**PP_1659 – Cytochrome C in Pseudomonas putida**

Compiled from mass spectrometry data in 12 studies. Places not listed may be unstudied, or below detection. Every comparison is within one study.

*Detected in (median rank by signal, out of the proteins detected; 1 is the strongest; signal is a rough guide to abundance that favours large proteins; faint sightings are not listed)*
- cultured cells — rank 740 of 2100 (12 studies, middle half 450 to 980)

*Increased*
- p-coumarate added to D-alanine and L-malate vs D-alanine and L-malate alone, in engineered Pseudomonas putida KT2440 strain grown in M9 minimal medium: quantified only in pCA + ala + mal (n=3)
- acetate vs glucose as carbon source, in Pseudomonas putida KT2440 wild-type strain cultures: 5-fold (n=3)
- 0.5 g/L isoprenol vs glucose, in Pseudomonas putida KT2440 wild-type cells carrying plasmid pTE518: 1.9-fold (n=2)
- 1 g/L isoprenol vs glucose, in Pseudomonas putida KT2440 wild-type cells carrying plasmid pTE518: 2.2-fold (n=2)
- 2 g/L isoprenol vs glucose, in Pseudomonas putida KT2440 wild-type cells carrying plasmid pTE518: 2.3-fold (n=2)
- 24 h vs 8 h in deepwell plates, in Pseudomonas putida KT2440 engineered strain 2595: 2-fold (n=3)
- 24 h vs 8 h in tubes, in Pseudomonas putida KT2440 engineered strain 2595: 2.6-fold (n=3)

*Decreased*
- gacA deletion vs parent strain, in engineered Pseudomonas putida KT2440 strain 2162 cells: quantified only in parent 2162 (n=4)
- L-malate added to D-alanine vs D-alanine alone, in engineered Pseudomonas putida KT2440 strain grown in M9 minimal medium: quantified only in alanine (n=3)
- 50 uM PQQ vs DMSO, start-phase culture, in Pseudomonas putida KT2440 cells: 1.8-fold (n=4)
- acetate-evolved clone vs parental strain, both grown in 100 mM acetate, in genome-reduced Pseudomonas putida KT2440 SEM1.4 cells grown on acetate minimal medium: quantified only in Parental (n=4)
- gacA E197K and fabB L77P double mutant vs parental strain, both grown in 100 mM acetate, in genome-reduced Pseudomonas putida KT2440 SEM1.4 cells grown on acetate minimal medium: quantified only in Parental (n=4)